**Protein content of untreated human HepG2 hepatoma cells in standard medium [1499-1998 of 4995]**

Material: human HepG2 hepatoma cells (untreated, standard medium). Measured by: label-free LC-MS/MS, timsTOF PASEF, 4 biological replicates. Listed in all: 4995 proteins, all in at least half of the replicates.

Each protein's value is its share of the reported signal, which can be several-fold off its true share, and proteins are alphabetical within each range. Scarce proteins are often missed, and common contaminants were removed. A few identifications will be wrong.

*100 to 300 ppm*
ACBD3 Golgi resident protein GCP60
ACOT13 Acyl-coenzyme A thioesterase 13
ACTR1B Beta-centractin
ADCY9 Adenylate cyclase type 9
ADH4 All-trans-retinol dehydrogenase [NAD(+)] ADH4
ADH6 Alcohol dehydrogenase 6
AMT Aminomethyltransferase, mitochondrial
AP2B1 AP-2 complex subunit beta
ARL6IP1 ADP-ribosylation factor-like protein 6-interacting protein 1
ASL Argininosuccinate lyase
ASS1 Argininosuccinate synthase
ATAD3A ATPase family AAA domain-containing protein 3A
BAG3 BAG family molecular chaperone regulator 3
BOP1 Ribosome biogenesis protein BOP1
BZW2 eIF5-mimic protein 1
C2orf72 Uncharacterized protein C2orf72
CBFB Core-binding factor subunit beta
CCDC6 Coiled-coil domain-containing protein 6
CD2AP CD2-associated protein
CD2BP2 CD2 antigen cytoplasmic tail-binding protein 2
CELF1 CUGBP Elav-like family member 1
CIAO1 Probable cytosolic iron-sulfur protein assembly protein CIAO1
CKS1B Cyclin-dependent kinases regulatory subunit 1
CMBL Carboxymethylenebutenolidase homolog
CRK Adapter molecule crk
CSTB Cystatin-B
CSTF2 Cleavage stimulation factor subunit 2
CXADR Coxsackievirus and adenovirus receptor
CYP51A1 Lanosterol 14-alpha demethylase
DCPS m7GpppX diphosphatase
DDX39A ATP-dependent RNA helicase DDX39A
DDX46 Probable ATP-dependent RNA helicase DDX46
DHRS1 Dehydrogenase/reductase SDR family member 1
DNTTIP2 Deoxynucleotidyltransferase terminal-interacting protein 2
DPP4 Dipeptidyl peptidase 4
DYNC1LI1 Cytoplasmic dynein 1 light intermediate chain 1
DYNLRB1 Dynein light chain roadblock-type 1
EFR3A Protein EFR3 homolog A
EHHADH Peroxisomal bifunctional enzyme
EMG1 Ribosomal RNA small subunit methyltransferase NEP1
ERP44 Endoplasmic reticulum resident protein 44
ESF1 ESF1 homolog
EXOSC4 Exosome complex component RRP41
EXOSC8 Exosome complex component RRP43
FAHD1 Oxaloacetate tautomerase FAHD1, mitochondrial
GAA Lysosomal alpha-glucosidase
GBE1 1,4-alpha-glucan-branching enzyme
GEMIN5 Gem-associated protein 5
GET4 Golgi to ER traffic protein 4 homolog
GPHN Gephyrin
HBS1L HBS1-like protein
HLA-C HLA class I histocompatibility antigen, C alpha chain
HMGB3 High mobility group protein B3
HNRNPLL Heterogeneous nuclear ribonucleoprotein L-like
ICAM1 Intercellular adhesion molecule 1
LARS1 Leucine--tRNA ligase, cytoplasmic
LMNB1 Lamin-B1
LSM14A Protein LSM14 homolog A
MACF1 Microtubule-actin cross-linking factor 1, isoforms 1/2/3/4/5
MAGED2 Melanoma-associated antigen D2
MOV10 Helicase MOV-10
MPI Mannose-6-phosphate isomerase
MRPL1 Large ribosomal subunit protein uL1m
MRPL45 Large ribosomal subunit protein mL45
MRPL48 Large ribosomal subunit protein mL48
MRPL53 Large ribosomal subunit protein mL53
MRPS17 Small ribosomal subunit protein uS17m
MSH2 DNA mismatch repair protein Msh2
MSI2 RNA-binding protein Musashi homolog 2
MTHFD1L Monofunctional C1-tetrahydrofolate synthase, mitochondrial
MVK Mevalonate kinase
NAA10 N-alpha-acetyltransferase 10
NAPA Alpha-soluble NSF attachment protein
NCLN BOS complex subunit NCLN
NDUFA2 NADH dehydrogenase [ubiquinone] 1 alpha subcomplex subunit 2
NDUFA9 NADH dehydrogenase [ubiquinone] 1 alpha subcomplex subunit 9, mitochondrial
NDUFAF7 Protein arginine methyltransferase NDUFAF7, mitochondrial
NELFE Negative elongation factor E
NIFK MKI67 FHA domain-interacting nucleolar phosphoprotein
NNT NAD(P) transhydrogenase, mitochondrial
NOB1 RNA-binding protein NOB1
NSDHL Sterol-4-alpha-carboxylate 3-dehydrogenase, decarboxylating
NUP50 Nuclear pore complex protein Nup50
NUP54 Nucleoporin p54
OGDH 2-oxoglutarate dehydrogenase complex component E1
P3H1 Prolyl 3-hydroxylase 1
P4HA2 Prolyl 4-hydroxylase subunit alpha-2
PCBP3 Poly(rC)-binding protein 3
PDCL3 Phosducin-like protein 3
PDE12 2',5'-phosphodiesterase 12
PELP1 Proline-, glutamic acid- and leucine-rich protein 1
PIPOX Peroxisomal sarcosine oxidase
PLOD2 Procollagen-lysine,2-oxoglutarate 5-dioxygenase 2
PNPT1 Polyribonucleotide nucleotidyltransferase 1, mitochondrial
PPA2 Inorganic pyrophosphatase 2, mitochondrial
PPAT Amidophosphoribosyltransferase
PPIL4 Peptidyl-prolyl cis-trans isomerase-like 4
PPP1CB Serine/threonine-protein phosphatase PP1-beta catalytic subunit
PQBP1 Polyglutamine-binding protein 1
RAB11B Ras-related protein Rab-11B
RAB21 Ras-related protein Rab-21
RHOB Rho-related GTP-binding protein RhoB
RPL35A Large ribosomal subunit protein eL33
RSU1 Ras suppressor protein 1
S100P Protein S100-P
SACM1L Phosphatidylinositol-3-phosphatase SAC1
SAP30BP SAP30-binding protein
SARDH Sarcosine dehydrogenase, mitochondrial
SCO1 Protein SCO1 homolog, mitochondrial
SEPTIN7 Septin-7
SFXN1 Sideroflexin-1
SMU1 WD40 repeat-containing protein SMU1
SNW1 SNW domain-containing protein 1
SRPK1 SRSF protein kinase 1
SUCLA2 Succinate--CoA ligase [ADP-forming] subunit beta, mitochondrial
SYAP1 Synapse-associated protein 1
TACC3 Transforming acidic coiled-coil-containing protein 3
TBC1D13 TBC1 domain family member 13
TIAL1 Nucleolysin TIAR
TIMM50 Mitochondrial import inner membrane translocase subunit TIM50
TMT1A Thiol S-methyltransferase TMT1A
TOLLIP Toll-interacting protein
TOM1 Target of Myb1 membrane trafficking protein
UQCRFS1 Cytochrome b-c1 complex subunit Rieske, mitochondrial
VAV2 Guanine nucleotide exchange factor VAV2
VPS26A Vacuolar protein sorting-associated protein 26A
WDR5 WD repeat-containing protein 5
WNK1 Serine/threonine-protein kinase WNK1
ZMPSTE24 CAAX prenyl protease 1 homolog

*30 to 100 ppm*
A1CF APOBEC1 complementation factor
AAMP Angio-associated migratory cell protein
ABCD3 ATP-binding cassette sub-family D member 3
ABHD10 Palmitoyl-protein thioesterase ABHD10, mitochondrial
ABHD12 Lysophosphatidylserine lipase ABHD12
ABI1 Abl interactor 1
ACACA Acetyl-CoA carboxylase 1
ACADS Short-chain specific acyl-CoA dehydrogenase, mitochondrial
ACAP1 Arf-GAP with coiled-coil, ANK repeat and PH domain-containing protein 1
ACTR5 Actin-related protein 5
ADAR Double-stranded RNA-specific adenosine deaminase
ADISSP Adipose-secreted signaling protein
AFDN Afadin
AGFG2 Arf-GAP domain and FG repeat-containing protein 2
AGR2 Anterior gradient protein 2 homolog
AGTRAP Type-1 angiotensin II receptor-associated protein
AIFM2 Ferroptosis suppressor protein 1
AIP AH receptor-interacting protein
AKAP13 A-kinase anchor protein 13
ALDH16A1 Aldehyde dehydrogenase family 16 member A1
ANXA2 Annexin A2
ANXA3 Annexin A3
AP1B1 AP-1 complex subunit beta-1
AP2A1 AP-2 complex subunit alpha-1
AP2M1 AP-2 complex subunit mu
AP3B1 AP-3 complex subunit beta-1
AP3S1 AP-3 complex subunit sigma-1
ARFIP1 Arfaptin-1
ARHGAP12 Rho GTPase-activating protein 12
ARID3A AT-rich interactive domain-containing protein 3A
ARL1 ADP-ribosylation factor-like protein 1
ARMT1 Damage-control phosphatase ARMT1
ARPC1A Actin-related protein 2/3 complex subunit 1A
ARRB1 Beta-arrestin-1
ARSB Arylsulfatase B
AS3MT Arsenite methyltransferase
ATG4B Cysteine protease ATG4B
ATL2 Atlastin-2
ATP6V0D1 V-type proton ATPase subunit d 1
ATP6V1C1 V-type proton ATPase subunit C 1
ATP6V1F V-type proton ATPase subunit F
AUP1 Lipid droplet-regulating VLDL assembly factor AUP1
AURKA Aurora kinase A
BCAT1 Branched-chain-amino-acid aminotransferase, cytosolic
BID BH3-interacting domain death agonist
BYSL Bystin
C1orf50 Uncharacterized protein C1orf50
C9orf78 Splicing factor C9orf78
CAD Multifunctional protein CAD
CARM1 Histone-arginine methyltransferase CARM1
CARS1 Cysteine--tRNA ligase, cytoplasmic
CASP3 Caspase-3
CAVIN2 Caveolae-associated protein 2
CCDC168 Leucine-rich repeat transmembrane protein CCDC168
CDK12 Cyclin-dependent kinase 12
CDK5RAP3 CDK5 regulatory subunit-associated protein 3
CDKN2AIP CDKN2A-interacting protein
CDKN2AIPNL CDKN2AIP N-terminal-like protein
CEMIP2 Cell surface hyaluronidase CEMIP2
CEP43 Centrosomal protein 43
CFAP20 Cilia- and flagella-associated protein 20
CFDP1 Craniofacial development protein 1
CHDH Choline dehydrogenase, mitochondrial
CHMP4B Charged multivesicular body protein 4b
CHMP6 Charged multivesicular body protein 6
CHRAC1 Chromatin accessibility complex protein 1
CHTOP Chromatin target of PRMT1 protein
CIAO2B Cytosolic iron-sulfur assembly component 2B
CKS2 Cyclin-dependent kinases regulatory subunit 2
CNPY3 Protein canopy homolog 3
COPS5 COP9 signalosome complex subunit 5
COPS6 COP9 signalosome complex subunit 6
COPS7B COP9 signalosome complex subunit 7b
CPSF1 Cleavage and polyadenylation specificity factor subunit 1
CPSF3 Cleavage and polyadenylation specificity factor subunit 3
CRAT Carnitine O-acetyltransferase
CSK Tyrosine-protein kinase CSK
CSRP1 Cysteine and glycine-rich protein 1
CTBP1 C-terminal-binding protein 1
CUL3 Cullin-3
DBI Acyl-CoA-binding protein
DCUN1D1 DCN1-like protein 1
DDRGK1 DDRGK domain-containing protein 1
DDX27 Probable ATP-dependent RNA helicase DDX27
DEK Protein DEK
DIAPH1 Protein diaphanous homolog 1
DIS3 Exosome complex exonuclease RRP44
DLG1 Disks large homolog 1
DNM2 Dynamin-2
DPH2 2-(3-amino-3-carboxypropyl)histidine synthase subunit 2
DPH5 Diphthine methyl ester synthase
DYNLL2 Dynein light chain 2, cytoplasmic
DYNLT1 Dynein light chain Tctex-type 1
ECPAS Proteasome adapter and scaffold protein ECM29
EHBP1 EH domain-binding protein 1
EIF2B2 Translation initiation factor eIF2B subunit beta
EIF2B3 Translation initiation factor eIF2B subunit gamma
EIF2B4 Translation initiation factor eIF2B subunit delta
ELAC2 Zinc phosphodiesterase ELAC protein 2
ELOB Elongin-B
ELP1 Elongator complex protein 1
EPS15 Epidermal growth factor receptor substrate 15
ETHE1 Persulfide dioxygenase ETHE1, mitochondrial
EXOSC9 Exosome complex component RRP45
FAM107B Protein FAM107B
FAM169A Soluble lamin-associated protein of 75 kDa
FAM98B Protein FAM98B
FBXO22 F-box only protein 22
FERMT1 Fermitin family homolog 1
FKBP8 Peptidyl-prolyl cis-trans isomerase FKBP8
FLOT1 Flotillin-1
FN1 Fibronectin
FTSJ3 pre-rRNA 2'-O-ribose RNA methyltransferase FTSJ3
GAK Cyclin-G-associated kinase
GALNT2 Polypeptide N-acetylgalactosaminyltransferase 2
GAR1 H/ACA ribonucleoprotein complex subunit 1
GCHFR GTP cyclohydrolase 1 feedback regulatory protein
GEMIN2 Gem-associated protein 2
GINS3 DNA replication complex GINS protein PSF3
GMPPB Mannose-1-phosphate guanylyltransferase catalytic subunit beta
GNB2 Guanine nucleotide-binding protein G(I)/G(S)/G(T) subunit beta-2
GNL3 Guanine nucleotide-binding protein-like 3
GNPDA1 Glucosamine-6-phosphate deaminase 1
GOLIM4 Golgi integral membrane protein 4
GPKOW G-patch domain and KOW motifs-containing protein
GPR107 Protein GPR107
GSTA1 Glutathione S-transferase A1
GYG1 Glycogenin-1
H2AC20 Histone H2A type 2-C
H2AZ2 Histone H2A.V
HDGFL2 Hepatoma-derived growth factor-related protein 2
HECTD1 E3 ubiquitin-protein ligase HECTD1
HEXB Beta-hexosaminidase subunit beta
HIBCH 3-hydroxyisobutyryl-CoA hydrolase, mitochondrial
HIF1AN Hypoxia-inducible factor 1-alpha inhibitor
HIP1R Huntingtin-interacting protein 1-related protein
HM13 Signal peptide peptidase
HMOX1 Heme oxygenase 1
HS2ST1 Heparan sulfate 2-O-sulfotransferase 1
HSD17B11 Estradiol 17-beta-dehydrogenase 11
HSPBP1 Hsp70-binding protein 1
HTATSF1 17S U2 SnRNP complex component HTATSF1
HTRA2 Serine protease HTRA2, mitochondrial
IDH3A Isocitrate dehydrogenase [NAD] subunit alpha, mitochondrial
IDH3B Isocitrate dehydrogenase [NAD] subunit beta, mitochondrial
IDI1 Isopentenyl-diphosphate Delta-isomerase 1
IGBP1 Immunoglobulin-binding protein 1
IK Protein Red
IMMT MICOS complex subunit MIC60
ITGAV Integrin alpha-V
IWS1 Protein IWS1 homolog
JUP Junction plakoglobin
KHK Ketohexokinase
KLC4 Kinesin light chain 4
LACTB2 Endoribonuclease LACTB2
LAMP1 Lysosome-associated membrane glycoprotein 1
LAMTOR3 Ragulator complex protein LAMTOR3
LARP4B La-related protein 4B
LDLR Low-density lipoprotein receptor
LGMN Legumain
LRCH4 Leucine-rich repeat and calponin homology domain-containing protein 4
LZIC Protein LZIC
M6PR Cation-dependent mannose-6-phosphate receptor
MAD1L1 Mitotic spindle assembly checkpoint protein MAD1
MAOB Amine oxidase [flavin-containing] B
MAVS Mitochondrial antiviral-signaling protein
MCRIP1 Mapk-regulated corepressor-interacting protein 1
ME2 NAD-dependent malic enzyme, mitochondrial
METAP1 Methionine aminopeptidase 1
METTL1 tRNA (guanine-N(7)-)-methyltransferase
MGST2 Microsomal glutathione S-transferase 2
MLEC Malectin
MMS19 MMS19 nucleotide excision repair protein homolog
MMUT Methylmalonyl-CoA mutase, mitochondrial
MOB4 MOB-like protein phocein
MRPL10 Large ribosomal subunit protein uL10m
MRPL13 Large ribosomal subunit protein uL13m
MRPL17 Large ribosomal subunit protein bL17m
MRPL19 Large ribosomal subunit protein bL19m
MRPL37 Large ribosomal subunit protein mL37
MRPL39 Large ribosomal subunit protein mL39
MRPL40 Large ribosomal subunit protein mL40
MRPL43 Large ribosomal subunit protein mL43
MRPL46 Large ribosomal subunit protein mL46
MRPL58 Large ribosomal subunit protein mL62
MRPL9 Large ribosomal subunit protein bL9m
MRPS11 Small ribosomal subunit protein uS11m
MRPS16 Small ribosomal subunit protein bS16m
MRPS18B Small ribosomal subunit protein mS40
MRPS22 Small ribosomal subunit protein mS22
MRPS25 Small ribosomal subunit protein mS25
MRPS27 Small ribosomal subunit protein mS27
MRPS30 Large ribosomal subunit protein mL65
MRPS34 Small ribosomal subunit protein mS34
MRPS35 Small ribosomal subunit protein mS35
MRPS7 Small ribosomal subunit protein uS7m
MTA2 Metastasis-associated protein MTA2
MTDH Protein LYRIC
MTTP Microsomal triglyceride transfer protein large subunit
MTX1 Metaxin-1
MYCBP c-Myc-binding protein
NAE1 NEDD8-activating enzyme E1 regulatory subunit
NAPG Gamma-soluble NSF attachment protein
NAT10 RNA cytidine acetyltransferase
NBEA Neurobeachin
NCAPD2 Condensin complex subunit 1
NCEH1 Neutral cholesterol ester hydrolase 1
NCOA5 Nuclear receptor coactivator 5
NDRG1 Protein NDRG1
NDUFA10 NADH dehydrogenase [ubiquinone] 1 alpha subcomplex subunit 10, mitochondrial
NDUFA12 NADH dehydrogenase [ubiquinone] 1 alpha subcomplex subunit 12
NDUFAF3 NADH dehydrogenase [ubiquinone] 1 alpha subcomplex assembly factor 3
NDUFB1 NADH dehydrogenase [ubiquinone] 1 beta subcomplex subunit 1
NDUFS4 NADH dehydrogenase [ubiquinone] iron-sulfur protein 4, mitochondrial
NDUFS6 NADH dehydrogenase [ubiquinone] iron-sulfur protein 6, mitochondrial
NGDN Neuroguidin
NIF3L1 NIF3-like protein 1
NOP9 Nucleolar protein 9
NRDC Nardilysin
NT5C2 Cytosolic purine 5'-nucleotidase
NUP93 Nuclear pore complex protein Nup93
NUP98 Nuclear pore complex protein Nup98-Nup96
OGFR Opioid growth factor receptor
OPA1 Dynamin-like GTPase OPA1, mitochondrial
OPLAH 5-oxoprolinase
OS9 Protein OS-9
OSBP Oxysterol-binding protein 1
OSBPL9 Oxysterol-binding protein-related protein 9
OSTF1 Osteoclast-stimulating factor 1
OTUD7A OTU domain-containing protein 7A
OXR1 Oxidation resistance protein 1
PAPOLA Poly(A) polymerase alpha
PARN Poly(A)-specific ribonuclease PARN
PCCB Propionyl-CoA carboxylase beta chain, mitochondrial
PCM1 Pericentriolar material 1 protein
PDCD10 Programmed cell death protein 10
PDHX Pyruvate dehydrogenase protein X component, mitochondrial
PDIA5 Protein disulfide-isomerase A5
PEF1 Peflin
PELO Protein pelota homolog
PEX14 Peroxisomal membrane protein PEX14
PGM2 Phosphopentomutase
PHF5A PHD finger-like domain-containing protein 5A
PHKG2 Phosphorylase b kinase gamma catalytic chain, liver/testis isoform
PIAS1 E3 SUMO-protein ligase PIAS1
PICALM Phosphatidylinositol-binding clathrin assembly protein
PIP4K2C Phosphatidylinositol 5-phosphate 4-kinase type-2 gamma
PITRM1 Presequence protease, mitochondrial
PLOD3 Multifunctional procollagen lysine hydroxylase and glycosyltransferase LH3
POGLUT3 Protein O-glucosyltransferase 3
POLE4 DNA polymerase epsilon subunit 4
POLR2C DNA-directed RNA polymerase II subunit RPB3
POLR2H DNA-directed RNA polymerases I, II, and III subunit RPABC3
PPIL3 Peptidyl-prolyl cis-trans isomerase-like 3
PPM1B Protein phosphatase 1B
PPP1CA Serine/threonine-protein phosphatase PP1-alpha catalytic subunit
PPP1R12A Protein phosphatase 1 regulatory subunit 12A
PPP1R8 Nuclear inhibitor of protein phosphatase 1
PPP2CA Serine/threonine-protein phosphatase 2A catalytic subunit alpha isoform
PPP2R1B Serine/threonine-protein phosphatase 2A 65 kDa regulatory subunit A beta isoform
PPP2R2A Serine/threonine-protein phosphatase 2A 55 kDa regulatory subunit B alpha isoform
PPP6C Serine/threonine-protein phosphatase 6 catalytic subunit
PRKACA cAMP-dependent protein kinase catalytic subunit alpha
PRPF31 U4/U6 small nuclear ribonucleoprotein Prp31
PRPF4 U4/U6 small nuclear ribonucleoprotein Prp4
PRPS1 Ribose-phosphate pyrophosphokinase 1
PRPSAP2 Phosphoribosyl pyrophosphate synthase-associated protein 2
PSMB6 Proteasome subunit beta type-6
PSMD5 26S proteasome non-ATPase regulatory subunit 5
PSME3IP1 PSME3-interacting protein
PSME4 Proteasome activator complex subunit 4
PTGES2 Prostaglandin E synthase 2
PTGR1 Prostaglandin reductase 1
PTPN1 Tyrosine-protein phosphatase non-receptor type 1
PTPN11 Tyrosine-protein phosphatase non-receptor type 11
PURA Transcriptional activator protein Pur-alpha
PUS1 Pseudouridylate synthase 1 homolog
PWP1 Periodic tryptophan protein 1 homolog
PYGL Glycogen phosphorylase, liver form
QSOX2 Sulfhydryl oxidase 2
QTRT1 Queuine tRNA-ribosyltransferase catalytic subunit 1
RAB35 Ras-related protein Rab-35
RAD23A UV excision repair protein RAD23 homolog A
RAE1 mRNA export factor RAE1
RALA Ras-related protein Ral-A
RALB Ras-related protein Ral-B
RAP1GDS1 Rap1 GTPase-GDP dissociation stimulator 1
RAVER1 Ribonucleoprotein PTB-binding 1
RBM22 Pre-mRNA-splicing factor RBM22
RBM42 RNA-binding protein 42
RCC2 Protein RCC2
RFC4 Replication factor C subunit 4
RHOC Rho-related GTP-binding protein RhoC
RHOG Rho-related GTP-binding protein RhoG
RHOT2 Mitochondrial Rho GTPase 2
RPIA Ribose-5-phosphate isomerase
RRS1 Ribosome biogenesis regulatory protein homolog
S100A13 Protein S100-A13
S100A16 Protein S100-A16
SAMHD1 Deoxynucleoside triphosphate triphosphohydrolase SAMHD1
SAR1B Small COPII coat GTPase SAR1B
SART1 U4/U6.U5 tri-snRNP-associated protein 1
SART3 Spliceosome associated factor 3, U4/U6 recycling protein
SCARB1 Scavenger receptor class B member 1
SCRIB Protein scribble homolog
SDR39U1 Epimerase family protein SDR39U1
SEC24A Protein transport protein Sec24A
SEL1L Protein sel-1 homolog 1
SF3A2 Splicing factor 3A subunit 2
SH3BGRL2 SH3 domain-binding glutamic acid-rich-like protein 2
SH3GLB1 Endophilin-B1
SHTN1 Shootin-1
SLC1A4 Neutral amino acid transporter A
SLC25A1 Tricarboxylate transport protein, mitochondrial
SLC25A11 Mitochondrial 2-oxoglutarate/malate carrier protein
SLC25A4 ADP/ATP translocase 1
SLC2A3 Solute carrier family 2, facilitated glucose transporter member 3
SNAPIN SNARE-associated protein Snapin
SNRNP40 U5 small nuclear ribonucleoprotein 40 kDa protein
SNRPA U1 small nuclear ribonucleoprotein A
SNX9 Sorting nexin-9
SPTLC1 Serine palmitoyltransferase 1
SQOR Sulfide:quinone oxidoreductase, mitochondrial
SRSF6 Serine/arginine-rich splicing factor 6
SSR3 Translocon-associated protein subunit gamma
STK39 STE20/SPS1-related proline-alanine-rich protein kinase
STX4 Syntaxin-4
STXBP2 Syntaxin-binding protein 2
SUPT5H Transcription elongation factor SPT5
TBC1D15 TBC1 domain family member 15
TBCE Tubulin-specific chaperone E
TCERG1 Transcription elongation regulator 1
TCOF1 Treacle protein
TECR Very-long-chain enoyl-CoA reductase
TESC Calcineurin B homologous protein 3
TMCO1 Calcium load-activated calcium channel
TMEM165 Putative divalent cation/proton antiporter TMEM165
TMEM43 Transmembrane protein 43
TPD52 Tumor protein D52
TPM1 Tropomyosin alpha-1 chain
TPMT Thiopurine S-methyltransferase
TPRKB EKC/KEOPS complex subunit TPRKB
TRIM47 E3 ubiquitin-protein ligase TRIM47
TRIM71 E3 ubiquitin-protein ligase TRIM71
TRIR Telomerase RNA component interacting RNase
TRMT1 tRNA (guanine(26)-N(2))-dimethyltransferase
TRMT61A tRNA (adenine(58)-N(1))-methyltransferase catalytic subunit TRMT61A
TSR1 Pre-rRNA-processing protein TSR1 homolog
TTN Titin
TUBB8 Tubulin beta-8 chain
TXLNA Alpha-taxilin
UBAP2 Ubiquitin-associated protein 2
UBE2G1 Ubiquitin-conjugating enzyme E2 G1
UBE2M NEDD8-conjugating enzyme Ubc12
UBQLN4 Ubiquilin-4
UFC1 Ubiquitin-fold modifier-conjugating enzyme 1
UIMC1 BRCA1-A complex subunit RAP80
UQCC2 Ubiquinol-cytochrome c reductase complex assembly factor 2
USP16 Ubiquitin carboxyl-terminal hydrolase 16
USP39 Ubiquitin carboxyl-terminal hydrolase 39
UTRN Utrophin
VAMP3 Vesicle-associated membrane protein 3
WDFY1 WD repeat and FYVE domain-containing protein 1
XPNPEP1 Xaa-Pro aminopeptidase 1
XPO7 Exportin-7
YAP1 Transcriptional coactivator YAP1
YARS2 Tyrosine--tRNA ligase, mitochondrial
YBX3 Y-box-binding protein 3
ZC3H18 Zinc finger CCCH domain-containing protein 18
ZNF326 DBIRD complex subunit ZNF326
ZNRD2 Protein ZNRD2